## PFKP ATP-dependent 6-phosphofructokinase in Macaca mulatta [H9YX92]

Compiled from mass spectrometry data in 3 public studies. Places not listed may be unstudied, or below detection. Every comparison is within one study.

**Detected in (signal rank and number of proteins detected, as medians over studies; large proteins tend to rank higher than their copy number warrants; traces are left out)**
• hypothalamus  #210 of 6100 (1 study)
• frontal pole  #230 of 6000 (1 study)
• heart  #180 of 3300 (1 study)
• seminal plasma  #150 of 1600 (1 study)
• superior temporal gyrus  #290 of 6000 (1 study)
• supramarginal gyrus  #360 of 6200 (1 study)
• hippocampus  #370 of 5800 (1 study)
• pituitary gland  #560 of 7200 (1 study)
• femoral vein  #420 of 3300 (1 study)
• aortic arch  #510 of 4800 (1 study)
• carotid artery  #540 of 4500 (1 study)
• entorhinal cortex  #300 of 1300 (1 study)
• thymus  #890 of 6800 (1 study)
• primary visual cortex  #380 of 1200 (1 study)
• dorsolateral prefrontal cortex  #380 of 1100 (1 study)
• cecum  #1100 of 6500 (1 study)
• duodenum  #1100 of 5900 (1 study)
• spleen  #1300 of 6400 (1 study)
• femoral artery  #990 of 3500 (1 study)
• ileocecum  #1200 of 5300 (1 study)
• thyroid gland  #1200 of 5000 (1 study)
• stomach  #1500 of 6600 (1 study)
• skin of back  #1500 of 5300 (1 study)
• pancreas  #1500 of 5300 (1 study)
• lung  #1800 of 6200 (1 study)
• liver  #1800 of 4900 (1 study)
• ovary  #1900 of 4400 (1 study)
• facial skin  #1800 of 3400 (1 study)
• uterus  #2200 of 4800 (1 study)
• fallopian tube  #2600 of 6400 (1 study)
• adrenal gland  #3200 of 7100 (1 study)
• kidney  #3800 of 5900 (1 study)